**Glycine max GLYMA_09G171600, Annexin**

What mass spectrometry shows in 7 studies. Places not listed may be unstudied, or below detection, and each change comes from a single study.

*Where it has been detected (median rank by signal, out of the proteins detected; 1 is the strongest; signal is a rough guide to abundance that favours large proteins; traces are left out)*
- seed [no. 340 of 3500 (1 study)]
- alternative protein food [no. 430 of 4300 (1 study)]
- radicle [no. 920 of 3100 (1 study)]
- leaf [no. 730 of 1900 (3 studies, 680 to 820)]
- root [no. 1400 of 5500 (1 study)]